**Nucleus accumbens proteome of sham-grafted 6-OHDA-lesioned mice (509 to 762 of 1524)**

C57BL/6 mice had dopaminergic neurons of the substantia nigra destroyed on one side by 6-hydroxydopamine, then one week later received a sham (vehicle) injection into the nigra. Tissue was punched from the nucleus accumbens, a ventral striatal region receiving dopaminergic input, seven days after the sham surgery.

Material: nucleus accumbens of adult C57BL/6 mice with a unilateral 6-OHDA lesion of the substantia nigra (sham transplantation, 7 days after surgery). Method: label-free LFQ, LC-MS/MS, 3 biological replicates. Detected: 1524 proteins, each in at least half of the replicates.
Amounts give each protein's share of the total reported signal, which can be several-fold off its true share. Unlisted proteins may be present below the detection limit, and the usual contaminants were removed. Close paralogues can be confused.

Vat1 (Synaptic vesicle membrane protein VAT-1 homolog) [Q62465]: 240 ppm; Impa1 (Inositol monophosphatase 1) [O55023]: 240 ppm; Gnal (Guanine nucleotide-binding protein G(olf) subunit alpha) [Q8CGK7]: 230 ppm; H1-4 (Histone H1.4) [P43274]: 230 ppm; Pygm (Glycogen phosphorylase, muscle form) [Q9WUB3]: 230 ppm; Tcp1 (T-complex protein 1 subunit alpha) [P11983]: 230 ppm; Echs1 (Enoyl-CoA hydratase, mitochondrial) [Q8BH95]: 230 ppm; Cnrip1 (CB1 cannabinoid receptor-interacting protein 1) [Q5M8N0]: 230 ppm; Cacna2d1 (Voltage-dependent calcium channel subunit alpha-2/delta-1) [O08532]: 230 ppm; Psat1 (Phosphoserine aminotransferase) [Q99K85]: 230 ppm; Prnp (Major prion protein) [P04925]: 230 ppm; Dynll1 (Dynein light chain 1, cytoplasmic) [P63168]: 230 ppm; Nap1l1 (Nucleosome assembly protein 1-like 1) [P28656]: 230 ppm; Rhog (Rho-related GTP-binding protein RhoG) [P84096]: 230 ppm; Ppa1 (Inorganic pyrophosphatase) [Q9D819]: 230 ppm; Arpc3 (Actin-related protein 2/3 complex subunit 3) [Q9JM76]: 230 ppm.
Vcan (Versican core protein) [Q62059]: 230 ppm; Nrcam (Neuronal cell adhesion molecule) [Q810U4]: 230 ppm; Atp5mk (ATP synthase F(0) complex subunit k, mitochondrial) [Q78IK2]: 220 ppm; Ndufs8 (NADH dehydrogenase [ubiquinone] iron-sulfur protein 8, mitochondrial) [Q8K3J1]: 220 ppm; Cbr3 (Carbonyl reductase [NADPH] 3) [Q8K354]: 220 ppm, detected in 2 of 3; Taldo1 (Transaldolase) [Q93092]: 220 ppm; Lancl1 (Glutathione S-transferase LANCL1) [O89112]: 220 ppm; Slc17a6 (Vesicular glutamate transporter 2) [Q8BLE7]: 220 ppm; Rap2b (Ras-related protein Rap-2b) [P61226]: 220 ppm; Tmod2 (Tropomodulin-2) [Q9JKK7]: 220 ppm; Aldh7a1 (Alpha-aminoadipic semialdehyde dehydrogenase) [Q9DBF1]: 220 ppm; Hars1 (Histidine--tRNA ligase, cytoplasmic) [Q61035]: 220 ppm; Etfb (Electron transfer flavoprotein subunit beta) [Q9DCW4]: 220 ppm; Crip2 (Cysteine-rich protein 2) [Q9DCT8]: 220 ppm; Rpl12 (Large ribosomal subunit protein uL11) [P35979]: 220 ppm; Rplp0 (Large ribosomal subunit protein uL10) [P14869]: 220 ppm.
Pcmt1 (Protein-L-isoaspartate(D-aspartate) O-methyltransferase) [P23506]: 210 ppm; Phgdh (D-3-phosphoglycerate dehydrogenase) [Q61753]: 210 ppm; H3-3a/H3-5/H3c2/… (Histone H3.3) [P84244]: 210 ppm, detected in 2 of 3; Gng4 (Guanine nucleotide-binding protein G(I)/G(S)/G(O) subunit gamma-4) [P50153]: 210 ppm; P4hb (Protein disulfide-isomerase) [P09103]: 210 ppm; Mtpn (Myotrophin) [P62774]: 210 ppm; Actr1b (Beta-centractin) [Q8R5C5]: 210 ppm; Wdr7 (WD repeat-containing protein 7) [Q920I9]: 210 ppm; C1qbp (Complement component 1 Q subcomponent-binding protein, mitochondrial) [O35658]: 210 ppm; Ndufb7 (NADH dehydrogenase [ubiquinone] 1 beta subcomplex subunit 7) [Q9CR61]: 210 ppm; Camk2d (Calcium/calmodulin-dependent protein kinase type II subunit delta) [Q6PHZ2]: 210 ppm; Acsbg1 (Long-chain-fatty-acid--CoA ligase ACSBG1) [Q99PU5]: 210 ppm; Oxr1 (Oxidation resistance protein 1) [Q4KMM3]: 210 ppm; Dlg2 (Disks large homolog 2) [Q91XM9]: 210 ppm; Adh5 (Alcohol dehydrogenase class-3) [P28474]: 200 ppm; Tf (Serotransferrin) [Q921I1]: 200 ppm.
Glod4 (Glyoxalase domain-containing protein 4) [Q9CPV4]: 200 ppm; Cndp2 (Cytosolic non-specific dipeptidase) [Q9D1A2]: 200 ppm; Maob (Amine oxidase [flavin-containing] B) [Q8BW75]: 200 ppm; Bdh1 (D-beta-hydroxybutyrate dehydrogenase, mitochondrial) [Q80XN0]: 200 ppm; Timm9 (Mitochondrial import inner membrane translocase subunit Tim9) [Q9WV98]: 200 ppm; Slc6a17 (Sodium-dependent neutral amino acid transporter SLC6A17) [Q8BJI1]: 200 ppm; Ndufa8 (NADH dehydrogenase [ubiquinone] 1 alpha subcomplex subunit 8) [Q9DCJ5]: 200 ppm; Ddx39b (Spliceosome RNA helicase Ddx39b) [Q9Z1N5]: 200 ppm; Map1lc3a (Microtubule-associated protein 1 light chain 3 alpha) [Q91VR7]: 200 ppm; Psma6 (Proteasome subunit alpha type-6) [Q9QUM9]: 200 ppm; Mapre3 (Microtubule-associated protein RP/EB family member 3) [Q6PER3]: 200 ppm; Ehd3 (EH domain-containing protein 3) [Q9QXY6]: 200 ppm; Atp1b3 (Sodium/potassium-transporting ATPase subunit beta-3) [P97370]: 200 ppm; Epb41l2 (Band 4.1-like protein 2) [O70318]: 190 ppm; Lap3 (Cytosol aminopeptidase) [Q9CPY7]: 190 ppm; Gng3 (Guanine nucleotide-binding protein G(I)/G(S)/G(O) subunit gamma-3) [P63216]: 190 ppm.
Ndufa11 (NADH dehydrogenase [ubiquinone] 1 alpha subcomplex subunit 11) [Q9D8B4]: 190 ppm; Mtfr1l (Mitochondrial fission regulator 1-like) [Q9CWE0]: 190 ppm; Hsd17b10 (3-hydroxyacyl-CoA dehydrogenase type-2) [O08756]: 190 ppm; Epn1 (Epsin-1) [Q80VP1]: 190 ppm; Scamp5 (Secretory carrier-associated membrane protein 5) [Q9JKD3]: 190 ppm; Ubqln2 (Ubiquilin-2) [Q9QZM0]: 190 ppm; Tln2 (Talin-2) [Q71LX4]: 190 ppm; Elob (Elongin-B) [P62869]: 190 ppm; Scamp1 (Secretory carrier-associated membrane protein 1) [Q8K021]: 190 ppm; Eif4h (Eukaryotic translation initiation factor 4H) [Q9WUK2]: 180 ppm; Gmfb (Glia maturation factor beta) [Q9CQI3]: 180 ppm; Ndufa5 (NADH dehydrogenase [ubiquinone] 1 alpha subcomplex subunit 5) [Q9CPP6]: 180 ppm; Eef1b (Elongation factor 1-beta) [O70251]: 180 ppm; Cadm4 (Cell adhesion molecule 4) [Q8R464]: 180 ppm; Samm50 (Sorting and assembly machinery component 50 homolog) [Q8BGH2]: 180 ppm; Cse1l (Exportin-2) [Q9ERK4]: 180 ppm.
Acaa2 (3-ketoacyl-CoA thiolase, mitochondrial) [Q8BWT1]: 180 ppm; Chchd3 (MICOS complex subunit Mic19) [Q9CRB9]: 180 ppm; Ctnnb1 (Catenin beta-1) [Q02248]: 180 ppm; Psma5 (Proteasome subunit alpha type-5) [Q9Z2U1]: 180 ppm; Fis1 (Mitochondrial fission 1 protein) [Q9CQ92]: 180 ppm; Naxd (ATP-dependent (S)-NAD(P)H-hydrate dehydratase) [Q9CZ42]: 180 ppm; Dnajc6 (Auxilin) [Q80TZ3]: 180 ppm; Ndufb9 (NADH dehydrogenase [ubiquinone] 1 beta subcomplex subunit 9) [Q9CQJ8]: 180 ppm; Itpr1 (Inositol 1,4,5-trisphosphate-gated calcium channel ITPR1) [P11881]: 170 ppm; Cfl2 (Cofilin-2) [P45591]: 170 ppm; Cap2 (Adenylyl cyclase-associated protein 2) [Q9CYT6]: 170 ppm; Ctsd (Cathepsin D) [P18242]: 170 ppm; Bcat1 (Branched-chain-amino-acid aminotransferase, cytosolic) [P24288]: 170 ppm; Myl6 (Myosin light polypeptide 6) [Q60605]: 170 ppm; Rps8 (Small ribosomal subunit protein eS8) [P62242]: 170 ppm; Ivd (Isovaleryl-CoA dehydrogenase, mitochondrial) [Q9JHI5]: 170 ppm.
Cpne6 (Copine-6) [Q9Z140]: 170 ppm; Sgip1 (SH3-containing GRB2-like protein 3-interacting protein 1) [Q8VD37]: 170 ppm; Tppp3 (Tubulin polymerization-promoting protein family member 3) [Q9CRB6]: 170 ppm; Macf1 (Microtubule-actin cross-linking factor 1, isoforms 1/2/3/4) [Q9QXZ0]: 170 ppm; Dtd1 (D-aminoacyl-tRNA deacylase 1) [Q9DD18]: 170 ppm; Ass1 (Argininosuccinate synthase) [P16460]: 170 ppm; Rph3a (Rabphilin-3A) [P47708]: 170 ppm; Sfpq (Splicing factor, proline- and glutamine-rich) [Q8VIJ6]: 170 ppm; Atp2b4 (Plasma membrane calcium-transporting ATPase 4) [Q6Q477]: 170 ppm; Nipsnap2 (Protein NipSnap homolog 2) [O55126]: 170 ppm; Fus (RNA-binding protein FUS) [P56959]: 170 ppm; Psma7/Psma8 (Proteasome subunit alpha type-7) [Q9Z2U0]: 160 ppm; Dctn1 (Dynactin subunit 1) [O08788]: 160 ppm; Rplp1 (Large ribosomal subunit protein P1) [P47955]: 160 ppm; Necap1 (Adaptin ear-binding coat-associated protein 1) [Q9CR95]: 160 ppm; Eif5a (Eukaryotic translation initiation factor 5A-1) [P63242]: 160 ppm.
Wars1 (Tryptophan--tRNA ligase, cytoplasmic) [P32921]: 160 ppm; Clta (Clathrin light chain A) [O08585]: 160 ppm, detected in 2 of 3; Mgst3 (Glutathione S-transferase 3, mitochondrial) [Q9CPU4]: 160 ppm; Rps3 (Small ribosomal subunit protein uS3) [P62908]: 160 ppm; Hpcal1 (Hippocalcin-like protein 1) [P62748]: 160 ppm; Adcy5 (Adenylate cyclase type 5) [P84309]: 160 ppm; Ndufa13 (NADH dehydrogenase [ubiquinone] 1 alpha subcomplex subunit 13) [Q9ERS2]: 160 ppm, detected in 2 of 3; Kif5b (Kinesin-1 heavy chain) [Q61768]: 160 ppm; Ptpa (Serine/threonine-protein phosphatase 2A activator) [P58389]: 160 ppm; Dync1li1 (Cytoplasmic dynein 1 light intermediate chain 1) [Q8R1Q8]: 160 ppm; Psd3 (PH and SEC7 domain-containing protein 3) [Q2PFD7]: 160 ppm; Fbxo2 (F-box only protein 2) [Q80UW2]: 150 ppm; Adam22 (Disintegrin and metalloproteinase domain-containing protein 22) [Q9R1V6]: 150 ppm; Slc17a7 (Vesicular glutamate transporter 1) [Q3TXX4]: 150 ppm; Anp32a (Acidic leucine-rich nuclear phosphoprotein 32 family member A) [O35381]: 150 ppm; Slc1a4 (Neutral amino acid transporter A) [O35874]: 150 ppm.
Aars1 (Alanine--tRNA ligase, cytoplasmic) [Q8BGQ7]: 150 ppm; Nars1 (Asparagine--tRNA ligase, cytoplasmic) [Q8BP47]: 150 ppm; Phyhip (Phytanoyl-CoA hydroxylase-interacting protein) [Q8K0S0]: 150 ppm; Rufy3 (Protein RUFY3) [Q9D394]: 150 ppm; Naxe (NAD(P)H-hydrate epimerase) [Q8K4Z3]: 150 ppm; Snap47 (Synaptosomal-associated protein 47) [Q8R570]: 150 ppm; Ndufa12 (NADH dehydrogenase [ubiquinone] 1 alpha subcomplex subunit 12) [Q7TMF3]: 150 ppm; Ndufab1 (Acyl carrier protein, mitochondrial) [Q9CR21]: 150 ppm, detected in 2 of 3; Hmgb1 (High mobility group protein B1) [P63158]: 150 ppm; Pgp (Glycerol-3-phosphate phosphatase) [Q8CHP8]: 150 ppm; Lta4h (Leukotriene A-4 hydrolase) [P24527]: 150 ppm; Gnb5 (Guanine nucleotide-binding protein subunit beta-5) [P62881]: 150 ppm; Pak1 (Serine/threonine-protein kinase PAK 1) [O88643]: 150 ppm; Ncl (Nucleolin) [P09405]: 150 ppm; Idh1 (Isocitrate dehydrogenase [NADP] cytoplasmic) [O88844]: 150 ppm; Impact (Protein IMPACT) [O55091]: 140 ppm.
Pgd (6-phosphogluconate dehydrogenase, decarboxylating) [Q9DCD0]: 140 ppm; Atp6v1f (V-type proton ATPase subunit F) [Q9D1K2]: 140 ppm; Slc8a2 (Sodium/calcium exchanger 2) [Q8K596]: 140 ppm; Omg (Oligodendrocyte-myelin glycoprotein) [Q63912]: 140 ppm; Pip4k2b (Phosphatidylinositol 5-phosphate 4-kinase type-2 beta) [Q80XI4]: 140 ppm; Cplx1 (Complexin-1) [P63040]: 140 ppm; Ndufs7 (NADH dehydrogenase [ubiquinone] iron-sulfur protein 7, mitochondrial) [Q9DC70]: 140 ppm; Oat (Ornithine aminotransferase, mitochondrial) [P29758]: 140 ppm; Psmb1 (Proteasome subunit beta type-1) [O09061]: 140 ppm; Pdcd6 (Programmed cell death protein 6) [P12815]: 140 ppm; Rpl3 (Large ribosomal subunit protein uL3) [P27659]: 140 ppm; Syngap1 (Ras/Rap GTPase-activating protein SynGAP) [F6SEU4]: 140 ppm; Ndufb5 (NADH dehydrogenase [ubiquinone] 1 beta subcomplex subunit 5, mitochondrial) [Q9CQH3]: 140 ppm; Rap1gap (Rap1 GTPase-activating protein 1) [A2ALS5]: 140 ppm; Mtco1 (Cytochrome c oxidase subunit 1) [P00397]: 140 ppm, detected in 2 of 3; Gria2 (Glutamate receptor 2) [P23819]: 140 ppm.
Sh3bgrl3 (SH3 domain-binding glutamic acid-rich-like protein 3) [Q91VW3]: 140 ppm; Prkce (Protein kinase C epsilon type) [P16054]: 140 ppm; Pgm2l1 (Glucose 1,6-bisphosphate synthase) [Q8CAA7]: 140 ppm; Atp6v0c (V-type proton ATPase 16 kDa proteolipid subunit c) [P63082]: 130 ppm; Cyb5r3 (NADH-cytochrome b5 reductase 3) [Q9DCN2]: 130 ppm; Pclo (Protein piccolo) [Q9QYX7]: 130 ppm; Tpm1 (Tropomyosin alpha-1 chain) [P58771]: 130 ppm; Ppp1cc (Serine/threonine-protein phosphatase PP1-gamma catalytic subunit) [P63087]: 130 ppm; Rida (2-iminobutanoate/2-iminopropanoate deaminase) [P52760]: 130 ppm; Acyp1 (Acylphosphatase-1) [P56376]: 130 ppm; Tom1l2 (TOM1-like protein 2) [Q5SRX1]: 130 ppm; Lasp1 (LIM and SH3 domain protein 1) [Q61792]: 130 ppm, detected in 2 of 3; Lxn (Latexin) [P70202]: 130 ppm; Cmpk1 (UMP-CMP kinase) [Q9DBP5]: 130 ppm; Lin7a (Protein lin-7 homolog A) [Q8JZS0]: 130 ppm; Cds2 (Phosphatidate cytidylyltransferase 2) [Q99L43]: 130 ppm.
Tspan7 (Tetraspanin-7) [Q62283]: 130 ppm; Pdhx (Pyruvate dehydrogenase protein X component, mitochondrial) [Q8BKZ9]: 130 ppm; Lgalsl (Galectin-related protein) [Q8VED9]: 130 ppm; Gpd1l (Glycerol-3-phosphate dehydrogenase 1-like protein) [Q3ULJ0]: 130 ppm; Srr (Serine racemase) [Q9QZX7]: 130 ppm; Dpp10 (Inactive dipeptidyl peptidase 10) [Q6NXK7]: 130 ppm; Pabpc1 (Polyadenylate-binding protein 1) [P29341]: 130 ppm; Grb2 (Growth factor receptor-bound protein 2) [Q60631]: 130 ppm; Gphn (Gephyrin) [Q8BUV3]: 130 ppm; Ndrg1 (Protein NDRG1) [Q62433]: 130 ppm; Hepacam (Hepatic and glial cell adhesion molecule) [Q640R3]: 130 ppm; Hagh (Hydroxyacylglutathione hydrolase, mitochondrial) [Q99KB8]: 130 ppm; Actr1a (Alpha-centractin) [P61164]: 130 ppm; Ppp3cb (Serine/threonine-protein phosphatase 2B catalytic subunit beta isoform) [P48453]: 130 ppm; Timm13 (Mitochondrial import inner membrane translocase subunit Tim13) [P62075]: 130 ppm, detected in 2 of 3; Ola1 (Obg-like ATPase 1) [Q9CZ30]: 130 ppm.
Mtarc2 (Mitochondrial amidoxime reducing component 2) [Q922Q1]: 120 ppm; Prps1/Prps2 (Ribose-phosphate pyrophosphokinase 1) [Q9D7G0]: 120 ppm; Ddx5 (Probable ATP-dependent RNA helicase DDX5) [Q61656]: 120 ppm; Maoa (Amine oxidase [flavin-containing] A) [Q64133]: 120 ppm; Endod1 (Endonuclease domain-containing 1 protein) [Q8C522]: 120 ppm; Itpa (Inosine triphosphate pyrophosphatase) [Q9D892]: 120 ppm; Arfgap1 (ADP-ribosylation factor GTPase-activating protein 1) [Q9EPJ9]: 120 ppm; Vapa (Vesicle-associated membrane protein-associated protein A) [Q9WV55]: 120 ppm; Ppid (Peptidyl-prolyl cis-trans isomerase D) [Q9CR16]: 120 ppm; Arhgap1 (Rho GTPase-activating protein 1) [Q5FWK3]: 120 ppm; Spr (Sepiapterin reductase) [Q64105]: 120 ppm; Atic (Bifunctional purine biosynthesis protein ATIC) [Q9CWJ9]: 120 ppm; Cd82 (CD82 antigen) [P40237]: 120 ppm; Ndufc2 (NADH dehydrogenase [ubiquinone] 1 subunit C2) [Q9CQ54]: 120 ppm; Add3 (Gamma-adducin) [Q9QYB5]: 120 ppm; Aldh1a1 (Aldehyde dehydrogenase 1A1) [P24549]: 120 ppm.
Mapre2 (Microtubule-associated protein RP/EB family member 2) [Q8R001]: 120 ppm; Rps18 (Small ribosomal subunit protein uS13) [P62270]: 120 ppm; Hadhb (Trifunctional enzyme subunit beta, mitochondrial) [Q99JY0]: 120 ppm; Acot13 (Acyl-coenzyme A thioesterase 13) [Q9CQR4]: 120 ppm; Wfs1 (Wolframin) [P56695]: 120 ppm; Apoo (MICOS complex subunit Mic26) [Q9DCZ4]: 120 ppm; Psma2 (Proteasome subunit alpha type-2) [P49722]: 120 ppm; Sfxn1 (Sideroflexin-1) [Q99JR1]: 120 ppm, detected in 2 of 3; Dars1 (Aspartate--tRNA ligase, cytoplasmic) [Q922B2]: 120 ppm; Ndufa6 (NADH dehydrogenase [ubiquinone] 1 alpha subcomplex subunit 6) [Q9CQZ5]: 120 ppm; Pcbp2 (Poly(rC)-binding protein 2) [Q61990]: 120 ppm; Auh (Methylglutaconyl-CoA hydratase, mitochondrial) [Q9JLZ3]: 120 ppm; Dlg1 (Disks large homolog 1) [Q811D0]: 120 ppm; Chchd6 (MICOS complex subunit Mic25) [Q91VN4]: 110 ppm; Ensa (Alpha-endosulfine) [P60840]: 110 ppm; Actn4 (Alpha-actinin-4) [P57780]: 110 ppm.
Csnk2b (Casein kinase II subunit beta) [P67871]: 110 ppm; Cops4 (COP9 signalosome complex subunit 4) [O88544]: 110 ppm; Ctsb (Cathepsin B) [P10605]: 110 ppm; Th (Tyrosine 3-monooxygenase) [P24529]: 110 ppm; Blvra (Biliverdin reductase A) [Q9CY64]: 110 ppm; Dhx9 (ATP-dependent RNA helicase A) [O70133]: 110 ppm; Myh9 (Myosin-9) [Q8VDD5]: 110 ppm; Rpl23 (Large ribosomal subunit protein uL14) [P62830]: 110 ppm; Prkaca (cAMP-dependent protein kinase catalytic subunit alpha) [P05132]: 110 ppm; Srcin1 (SRC kinase signaling inhibitor 1) [Q9QWI6]: 110 ppm; Sgta (Small glutamine-rich tetratricopeptide repeat-containing protein alpha) [Q8BJU0]: 110 ppm; Rap1a (Ras-related protein Rap-1A) [P62835]: 110 ppm; Eif4a2 (Eukaryotic initiation factor 4A-II) [P10630]: 110 ppm; Epha4 (Ephrin type-A receptor 4) [Q03137]: 110 ppm, detected in 2 of 3; Gltp (Glycolipid transfer protein) [Q9JL62]: 110 ppm; Ndufa7 (NADH dehydrogenase [ubiquinone] 1 alpha subcomplex subunit 7) [Q9Z1P6]: 110 ppm.
Flot2 (Flotillin-2) [Q60634]: 110 ppm; Ubqln1 (Ubiquilin-1) [Q8R317]: 110 ppm; Gsk3b (Glycogen synthase kinase-3 beta) [Q9WV60]: 110 ppm; Atox1 (Copper transport protein ATOX1) [O08997]: 110 ppm; Actn2 (Alpha-actinin-2) [Q9JI91]: 110 ppm; Rps3a (Small ribosomal subunit protein eS1) [P97351]: 110 ppm; Slc8a1 (Sodium/calcium exchanger 1) [P70414]: 110 ppm; Nf1 (Neurofibromin) [Q04690]: 110 ppm; Cops6 (COP9 signalosome complex subunit 6) [O88545]: 110 ppm; Pcyox1 (Prenylcysteine oxidase 1) [Q9CQF9]: 110 ppm; Kif21a (Kinesin-like protein KIF21A) [Q9QXL2]: 110 ppm; Pi4ka (Phosphatidylinositol 4-kinase alpha) [E9Q3L2]: 110 ppm; Rps4x (Small ribosomal subunit protein eS4) [P62702]: 110 ppm; Dbnl (Drebrin-like protein) [Q62418]: 110 ppm.